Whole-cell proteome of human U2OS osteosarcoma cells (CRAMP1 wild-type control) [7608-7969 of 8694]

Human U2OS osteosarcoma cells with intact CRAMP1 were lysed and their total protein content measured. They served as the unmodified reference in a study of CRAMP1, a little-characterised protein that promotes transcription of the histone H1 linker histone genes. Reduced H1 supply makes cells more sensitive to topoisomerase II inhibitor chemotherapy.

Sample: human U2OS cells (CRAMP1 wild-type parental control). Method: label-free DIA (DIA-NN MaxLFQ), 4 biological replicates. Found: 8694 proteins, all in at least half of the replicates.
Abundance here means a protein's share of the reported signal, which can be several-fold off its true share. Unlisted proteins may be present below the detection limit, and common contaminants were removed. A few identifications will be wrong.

TNFRSF10B [O14763]: 3.7 ppm; FUT4 [P22083]: 3.7 ppm; ZNF669 [Q96BR6]: 3.7 ppm; TPPP3 [Q9BW30]: 3.7 ppm; IFT22 [Q9H7X7]: 3.7 ppm; MSX2 [P35548]: 3.7 ppm; PPTC7 [Q8NI37]: 3.7 ppm; C14orf119 [Q9NWQ9]: 3.7 ppm; SNRK [Q9NRH2]: 3.7 ppm; TMEM41B [Q5BJD5]: 3.7 ppm; LYSMD3 [Q7Z3D4]: 3.7 ppm; SPEG [Q15772]: 3.7 ppm; IRX4 [P78413]: 3.7 ppm; PCOLCE [Q15113]: 3.7 ppm; RMDN2 [Q96LZ7]: 3.7 ppm; PDE4A [P27815]: 3.7 ppm; ARID4A [P29374]: 3.7 ppm; IGLL5 [B9A064]: 3.7 ppm, seen in 3 of 4; CEP104 [O60308]: 3.7 ppm; MFSD8 [Q8NHS3]: 3.7 ppm.
FCHSD2 [O94868]: 3.7 ppm; TICAM1 [Q8IUC6]: 3.7 ppm; SNTB1 [Q13884]: 3.7 ppm; C8orf33 [Q9H7E9]: 3.7 ppm; ZBTB24 [O43167]: 3.7 ppm; NFATC2 [Q13469]: 3.7 ppm; ZNF280C [Q8ND82]: 3.7 ppm; SCLT1 [Q96NL6]: 3.7 ppm; ARL2BP [Q9Y2Y0]: 3.7 ppm; ZSCAN18 [Q8TBC5]: 3.7 ppm; ZMYM1 [Q5SVZ6]: 3.7 ppm; RAD54L [Q92698]: 3.7 ppm; MAST1 [Q9Y2H9]: 3.7 ppm; RASSF1 [Q9NS23]: 3.7 ppm; EURL [Q9NYK6]: 3.7 ppm; FRAS1 [Q86XX4]: 3.7 ppm; MEF2A [Q02078]: 3.6 ppm; FIBCD1 [Q8N539]: 3.6 ppm; TAF1A [Q15573]: 3.6 ppm; CCDC120 [Q96HB5]: 3.6 ppm.
C6orf136 [Q5SQH8]: 3.6 ppm; BARD1 [Q99728]: 3.6 ppm; EID1 [Q9Y6B2]: 3.6 ppm; UBE3D [Q7Z6J8]: 3.6 ppm; HERC6 [Q8IVU3]: 3.6 ppm, seen in 2 of 4; ZNF146 [Q15072]: 3.6 ppm; SLC2A4 [P14672]: 3.6 ppm; PLXNA2 [O75051]: 3.6 ppm; NDUFA3 [O95167]: 3.6 ppm, seen in 3 of 4; NOL8 [Q76FK4]: 3.6 ppm; EEPD1 [Q7L9B9]: 3.6 ppm; SLC25A38 [Q96DW6]: 3.6 ppm; FUNDC1 [Q8IVP5]: 3.6 ppm; FAM199X [Q6PEV8]: 3.6 ppm; UBE3B [Q7Z3V4]: 3.6 ppm; ADAMTS12 [P58397]: 3.6 ppm; RC3H2 [Q9HBD1]: 3.6 ppm; NRXN2 [P58401]: 3.6 ppm; RCN2 [Q14257]: 3.6 ppm, seen in 3 of 4; SPATC1L [Q9H0A9]: 3.6 ppm.
GNB5 [O14775]: 3.6 ppm; CTDSPL [O15194]: 3.6 ppm; E2F3 [O00716]: 3.6 ppm; ADAM23 [O75077]: 3.6 ppm; STARD5 [Q9NSY2]: 3.6 ppm, seen in 3 of 4; LRP5 [O75197]: 3.6 ppm; SLFN13 [Q68D06]: 3.6 ppm; CDC16 [Q13042]: 3.6 ppm; JMY [Q8N9B5]: 3.6 ppm; ACTA2 [P62736]: 3.6 ppm; SLITRK4 [Q8IW52]: 3.6 ppm; SGK3 [Q96BR1]: 3.6 ppm; SLC44A2 [Q8IWA5]: 3.6 ppm; HOXC8 [P31273]: 3.6 ppm; PRKAG2 [Q9UGJ0]: 3.6 ppm; PRICKLE3 [O43900]: 3.5 ppm; NFX1 [Q12986]: 3.5 ppm; DIPK1B [Q5VUD6]: 3.5 ppm; LRCH2 [Q5VUJ6]: 3.5 ppm; CENPT [Q96BT3]: 3.5 ppm.
AFG1L [Q8WV93]: 3.5 ppm; PUSL1 [Q8N0Z8]: 3.5 ppm; SLC35B3 [Q9H1N7]: 3.5 ppm; ELK3 [P41970]: 3.5 ppm; SUN1 [O94901]: 3.5 ppm; SLC6A8 [P48029]: 3.5 ppm; PTPRN [Q16849]: 3.5 ppm; MAGEE1 [Q9HCI5]: 3.5 ppm; STK35 [Q8TDR2]: 3.5 ppm; WNK2 [Q9Y3S1]: 3.5 ppm; NMES1 [Q9C002]: 3.5 ppm; ME1 [P48163]: 3.5 ppm; PPP1R9B [Q96SB3]: 3.5 ppm; GCSH [P23434]: 3.5 ppm; USP18 [Q9UMW8]: 3.5 ppm; LRIG1 [Q96JA1]: 3.5 ppm; SLC25A23 [Q9BV35]: 3.5 ppm; KCTD7 [Q96MP8]: 3.5 ppm; DTX3 [Q8N9I9]: 3.5 ppm; HAUS7 [Q99871]: 3.5 ppm.
FBXO31 [Q5XUX0]: 3.5 ppm; CSTPP1 [Q9H6J7]: 3.4 ppm; RCOR2 [Q8IZ40]: 3.4 ppm; ZBTB1 [Q9Y2K1]: 3.4 ppm; FARP1 [Q9Y4F1]: 3.4 ppm; TLR6 [Q9Y2C9]: 3.4 ppm, seen in 3 of 4; FAM161A [Q3B820]: 3.4 ppm; STARD3 [Q14849]: 3.4 ppm; CHKB [Q9Y259]: 3.4 ppm; MAGEA12 [P43365]: 3.4 ppm; MBD1 [Q9UIS9]: 3.4 ppm; TESK1 [Q15569]: 3.4 ppm; TADA3 [O75528]: 3.4 ppm; MED11 [Q9P086]: 3.4 ppm; ABHD14A [Q9BUJ0]: 3.4 ppm; RIC8B [Q9NVN3]: 3.4 ppm; TAF1B [Q53T94]: 3.4 ppm; INO80C [Q6PI98]: 3.4 ppm; UTP11 [Q9Y3A2]: 3.4 ppm; STRADB [Q9C0K7]: 3.4 ppm.
ZNF652 [Q9Y2D9]: 3.4 ppm; FBXL16 [Q8N461]: 3.4 ppm; PER3 [P56645]: 3.4 ppm; PHYH [O14832]: 3.4 ppm; ZFAT [Q9P243]: 3.4 ppm; ANOS1 [P23352]: 3.4 ppm; STON2 [Q8WXE9]: 3.4 ppm; GTDC1 [Q4AE62]: 3.4 ppm; PLEKHH1 [Q9ULM0]: 3.4 ppm, seen in 3 of 4; TINF2 [Q9BSI4]: 3.4 ppm; BCL11B [Q9C0K0]: 3.4 ppm; SERGEF [Q9UGK8]: 3.4 ppm; SLC27A2 [O14975]: 3.4 ppm; TAF1D [Q9H5J8]: 3.4 ppm; CCDC14 [Q49A88]: 3.4 ppm; MAPDA [Q6DHV7]: 3.4 ppm; STMN3 [Q9NZ72]: 3.4 ppm; KLK6 [Q92876]: 3.4 ppm; KATNIP [O60303]: 3.4 ppm; GZF1 [Q9H116]: 3.4 ppm.
NOP10 [Q9NPE3]: 3.4 ppm; CYB5D2 [Q8WUJ1]: 3.4 ppm; SLC25A42 [Q86VD7]: 3.4 ppm; USP53 [Q70EK8]: 3.4 ppm; HECA [Q9UBI9]: 3.4 ppm; MAGEF1 [Q9HAY2]: 3.3 ppm; BAG1 [Q99933]: 3.3 ppm, seen in 3 of 4; DMTN [Q08495]: 3.3 ppm; LOXL2 [Q9Y4K0]: 3.3 ppm; MRS2 [Q9HD23]: 3.3 ppm; ENOSF1 [Q7L5Y1]: 3.3 ppm; SCOC [Q9UIL1]: 3.3 ppm, seen in 3 of 4; TACC2 [O95359]: 3.3 ppm; PDCD7 [Q8N8D1]: 3.3 ppm; AMER1 [Q5JTC6]: 3.3 ppm; GREB1 [Q4ZG55]: 3.3 ppm; SCAI [Q8N9R8]: 3.3 ppm; RPS6KC1 [Q96S38]: 3.3 ppm; NFIX [Q14938]: 3.3 ppm; VPS72 [Q15906]: 3.3 ppm.
TOB2 [Q14106]: 3.3 ppm; TUBAL3 [A6NHL2]: 3.3 ppm; MFSD14B [Q5SR56]: 3.3 ppm; FOXO6 [A8MYZ6]: 3.3 ppm; FANCC [Q00597]: 3.3 ppm; USP20 [Q9Y2K6]: 3.3 ppm; CPAP [Q9HC77]: 3.3 ppm; ZNF276 [Q8N554]: 3.3 ppm; PDP2 [Q9P2J9]: 3.3 ppm; ADPRH [P54922]: 3.3 ppm; ITM2C [Q9NQX7]: 3.3 ppm; PIGN [O95427]: 3.3 ppm; RPGRIP1L [Q68CZ1]: 3.3 ppm; ARHGAP42 [A6NI28]: 3.3 ppm; RIN3 [Q8TB24]: 3.3 ppm; ZCCHC14 [Q8WYQ9]: 3.3 ppm; DCUN1D3 [Q8IWE4]: 3.3 ppm; AMMECR1 [Q9Y4X0]: 3.3 ppm; PIBF1 [Q8WXW3]: 3.2 ppm; SARG [Q9BW04]: 3.2 ppm.
SLC46A1 [Q96NT5]: 3.2 ppm; HDAC5 [Q9UQL6]: 3.2 ppm; ZFP62 [Q8NB50]: 3.2 ppm; TDG [Q13569]: 3.2 ppm; ZNF628 [Q5EBL2]: 3.2 ppm; RRP36 [Q96EU6]: 3.2 ppm; FBXO28 [Q9NVF7]: 3.2 ppm; OLFM2 [O95897]: 3.2 ppm; RBM18 [Q96H35]: 3.2 ppm; TMEM39B [Q9GZU3]: 3.2 ppm; MSL3 [Q8N5Y2]: 3.2 ppm; TMEM62 [Q0P6H9]: 3.2 ppm; CENPK [Q9BS16]: 3.2 ppm; TMEM59 [Q9BXS4]: 3.2 ppm; ZNG1F [Q4V339]: 3.2 ppm; DENND3 [A2RUS2]: 3.2 ppm; PIDD1 [Q9HB75]: 3.2 ppm; KIAA0232 [Q92628]: 3.2 ppm; KANK1 [Q14678]: 3.2 ppm; ADARB1 [P78563]: 3.2 ppm.
B3GNTL1 [Q67FW5]: 3.2 ppm; ULBP3 [Q9BZM4]: 3.2 ppm; TMEM268 [Q5VZI3]: 3.2 ppm; TGFBR3 [Q03167]: 3.2 ppm; TEPSIN [Q96N21]: 3.2 ppm; ZNF791 [Q3KP31]: 3.2 ppm, seen in 3 of 4; GABPB2 [Q8TAK5]: 3.2 ppm; ZNF121 [P58317]: 3.2 ppm; PLEKHH3 [Q7Z736]: 3.2 ppm; TCF19 [Q9Y242]: 3.2 ppm; MCF2L [O15068]: 3.2 ppm; EXO5 [Q9H790]: 3.2 ppm; KAT5 [Q92993]: 3.2 ppm; SLCO2A1 [Q92959]: 3.2 ppm; C1orf159 [Q96HA4]: 3.1 ppm; PGAP6 [Q9HCN3]: 3.1 ppm; COL4A1 [P02462]: 3.1 ppm; ZFYVE9 [O95405]: 3.1 ppm; MGAT5B [Q3V5L5]: 3.1 ppm; KMT2E [Q8IZD2]: 3.1 ppm.
TTC3 [P53804]: 3.1 ppm; SAMD9L [Q8IVG5]: 3.1 ppm; GLRX2 [Q9NS18]: 3.1 ppm, seen in 3 of 4; ATP10D [Q9P241]: 3.1 ppm; HOXC9 [P31274]: 3.1 ppm; CILK1 [Q9UPZ9]: 3.1 ppm; PITPNC1 [Q9UKF7]: 3.1 ppm; TMEM135 [Q86UB9]: 3.1 ppm; SLC18A2 [Q05940]: 3.1 ppm, seen in 3 of 4; HDGFL3 [Q9Y3E1]: 3.1 ppm; GTF2IRD1 [Q9UHL9]: 3.1 ppm; ASNSD1 [Q9NWL6]: 3.1 ppm; KANSL2 [Q9H9L4]: 3.1 ppm; POLH [Q9Y253]: 3.1 ppm; ZBTB17 [Q13105]: 3.1 ppm; TERF1 [P54274]: 3.1 ppm; DGCR2 [P98153]: 3.1 ppm, seen in 3 of 4; MAN2A2 [P49641]: 3.1 ppm; NEK2 [P51955]: 3.1 ppm; SNX19 [Q92543]: 3.1 ppm.
TTC7B [Q86TV6]: 3.1 ppm; ATF7 [P17544]: 3.1 ppm; DLG3 [Q92796]: 3.1 ppm; LRRCC1 [Q9C099]: 3.1 ppm, seen in 3 of 4; RBM41 [Q96IZ5]: 3.1 ppm; PRKCE [Q02156]: 3.1 ppm; LAMA1 [P25391]: 3.1 ppm; PARD3B [Q8TEW8]: 3.1 ppm; XXYLT1 [Q8NBI6]: 3 ppm; FBXL2 [Q9UKC9]: 3 ppm; TRAF3 [Q13114]: 3 ppm; CCDC18 [Q5T9S5]: 3 ppm, seen in 2 of 4; ANKRD26 [Q9UPS8]: 3 ppm; MYRF [Q9Y2G1]: 3 ppm; TMEM192 [Q8IY95]: 3 ppm; RALGAPA2 [Q2PPJ7]: 3 ppm; LRP4 [O75096]: 3 ppm; TAF11 [Q15544]: 3 ppm; ZNF16 [P17020]: 3 ppm; SLC30A3 [Q99726]: 3 ppm.
TMEM39A [Q9NV64]: 3 ppm; TYRO3 [Q06418]: 3 ppm; DGCR6L [Q9BY27]: 3 ppm; DCAF12L2 [Q5VW00]: 3 ppm; YY1AP1 [Q9H869]: 3 ppm; FAM200A [Q8TCP9]: 3 ppm; ATXN7L3 [Q14CW9]: 3 ppm; FZR1 [Q9UM11]: 3 ppm; JPH1 [Q9HDC5]: 3 ppm; BCORL1 [Q5H9F3]: 3 ppm; TMEM120B [A0PK00]: 3 ppm; PER1 [O15534]: 3 ppm; ARHGAP19 [Q14CB8]: 3 ppm; ASXL1 [Q8IXJ9]: 3 ppm; MMAA [Q8IVH4]: 3 ppm; GEM [P55040]: 3 ppm; PRNP [P04156]: 3 ppm; WBP1L [Q9NX94]: 3 ppm; ALPK2 [Q86TB3]: 3 ppm; CCDC28B [Q9BUN5]: 3 ppm, seen in 3 of 4.
TNFRSF1A [P19438]: 3 ppm; CFAP251 [Q8TBY9]: 3 ppm, seen in 3 of 4; LIPT1 [Q9Y234]: 3 ppm; DSE [Q9UL01]: 3 ppm; CNST [Q6PJW8]: 3 ppm; VCAM1 [P19320]: 3 ppm; BAG4 [O95429]: 2.9 ppm; MECOM [Q03112]: 2.9 ppm; SATB1 [Q01826]: 2.9 ppm; MAFG [O15525]: 2.9 ppm; OPHN1 [O60890]: 2.9 ppm; DUSP22 [Q9NRW4]: 2.9 ppm; ANO8 [Q9HCE9]: 2.9 ppm; TBX15 [Q96SF7]: 2.9 ppm; TOB1 [P50616]: 2.9 ppm, seen in 3 of 4; BNC2 [Q6ZN30]: 2.9 ppm; PDE3B [Q13370]: 2.9 ppm; C1orf43 [Q9BWL3]: 2.9 ppm; NABP1 [Q96AH0]: 2.9 ppm; NCAM2 [O15394]: 2.9 ppm.
GRAMD2B [Q96HH9]: 2.9 ppm; SLC4A11 [Q8NBS3]: 2.9 ppm; CBARP [Q8N350]: 2.9 ppm; PRR5L [Q6MZQ0]: 2.9 ppm; LENG1 [Q96BZ8]: 2.9 ppm; NET1 [Q7Z628]: 2.9 ppm; B4GALT2 [O60909]: 2.9 ppm; ING3 [Q9NXR8]: 2.9 ppm; SCNM1 [Q9BWG6]: 2.9 ppm; SIAH1 [Q8IUQ4]: 2.9 ppm; SERAC1 [Q96JX3]: 2.9 ppm; CDKN3 [Q16667]: 2.9 ppm; TBC1D8 [O95759]: 2.9 ppm; INSIG1 [O15503]: 2.9 ppm; CCDC77 [Q9BR77]: 2.9 ppm; ITFG2 [Q969R8]: 2.9 ppm; MIEF2 [Q96C03]: 2.9 ppm, seen in 3 of 4; MND1 [Q9BWT6]: 2.9 ppm; ZNF697 [Q5TEC3]: 2.9 ppm; ROBO3 [Q96MS0]: 2.9 ppm.
CCDC33 [Q8N5R6]: 2.9 ppm, seen in 2 of 4; ACVR1B [P36896]: 2.9 ppm; GSDMA [Q96QA5]: 2.8 ppm; SALL1 [Q9NSC2]: 2.8 ppm; ZSWIM9 [Q86XI8]: 2.8 ppm; SYP [P08247]: 2.8 ppm, seen in 3 of 4; ODF2 [Q5BJF6]: 2.8 ppm; ATXN7 [O15265]: 2.8 ppm; PPRC1 [Q5VV67]: 2.8 ppm; MOSPD3 [O75425]: 2.8 ppm; SNAPC2 [Q13487]: 2.8 ppm; LRRC3 [Q9BY71]: 2.8 ppm, seen in 2 of 4; CASP1 [P29466]: 2.8 ppm; FAAP20 [Q6NZ36]: 2.8 ppm; IL7R [P16871]: 2.8 ppm; SCIN [Q9Y6U3]: 2.8 ppm; ADCK1 [Q86TW2]: 2.8 ppm; KLHL29 [Q96CT2]: 2.8 ppm; GJC1 [P36383]: 2.8 ppm; PUS10 [Q3MIT2]: 2.8 ppm.
PAQR4 [Q8N4S7]: 2.8 ppm; JAZF1 [Q86VZ6]: 2.8 ppm; SPATA2L [Q8IUW3]: 2.8 ppm; SEMA4F [O95754]: 2.8 ppm; GRID1 [Q9ULK0]: 2.8 ppm; GULP1 [Q9UBP9]: 2.8 ppm; FASTK [Q14296]: 2.8 ppm; CCNF [P41002]: 2.8 ppm; CCNYL1 [Q8N7R7]: 2.8 ppm; MTBP [Q96DY7]: 2.8 ppm; PCYT1A [P49585]: 2.8 ppm; ASPHD1 [Q5U4P2]: 2.8 ppm, seen in 3 of 4; TESK2 [Q96S53]: 2.8 ppm, seen in 3 of 4; SELENOS [Q9BQE4]: 2.8 ppm; MACROH2A2 [Q9P0M6]: 2.8 ppm; APBA3 [O96018]: 2.8 ppm; JDP2 [Q8WYK2]: 2.8 ppm; PRUNE2 [Q8WUY3]: 2.8 ppm; TRAIP [Q9BWF2]: 2.8 ppm; HIPK1 [Q86Z02]: 2.8 ppm.
TUBE1 [Q9UJT0]: 2.8 ppm; MIB2 [Q96AX9]: 2.8 ppm.